Title: At1g71950 – Subtilisin Propeptide-Like Inhibitor 1, Arabidopsis thaliana

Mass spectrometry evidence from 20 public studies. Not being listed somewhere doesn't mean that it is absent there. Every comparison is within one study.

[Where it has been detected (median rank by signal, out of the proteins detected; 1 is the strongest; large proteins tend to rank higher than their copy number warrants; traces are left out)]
- cell suspension culture [#860 of 4800 (1 study)]
- cultured cells [#820 of 3500 (3 studies, 630 to 3800)]
- dry seed [#880 of 2800 (1 study)]
- leaf [#1100 of 2800 (3 studies, 1000 to 1800)]
- leaf epidermis [#1400 of 3700 (1 study)]
- leaf epidermis (Arabidopsis thaliana with Fusarium graminearum) [#1500 of 3600 (1 study)]
- seedling [#2300 of 4600 (7 studies, 540 to 3600)]

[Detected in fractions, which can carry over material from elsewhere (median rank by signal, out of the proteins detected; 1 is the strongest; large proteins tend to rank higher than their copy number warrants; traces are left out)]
- germinating seed, heat-stable proteome [#120 of 490 (1 study)]
- seedling, heat-stable proteome [#180 of 650 (1 study)]
- hypocotyl, cytosol [#650 of 2900 (1 study)]

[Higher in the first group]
- leaves of hydroponically grown Arabidopsis thaliana plants carrying dexamethasone-inducible Agrobacterium ipt (DEX:IPT); cold (5 °C, 7 days) at low light vs 20 °C at standard light, both with dexamethasone: 2.3x
- Arabidopsis thaliana plants; carbon starvation vs control with carbon, in atg5 knockout: 1.6x (n=4)
- Arabidopsis thaliana plants; carbon starvation vs control with carbon, in atg7 knockout: 1.8x (n=4)
- Arabidopsis thaliana plants; carbon starvation vs control with carbon, in atg8 nine-gene mutant: 2.1x (n=4)

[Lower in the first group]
- whole seedlings of Arabidopsis thaliana Col-0 grown 3 days in the dark; 72 h white light vs 0 h (etiolated): 2.3x (n=3)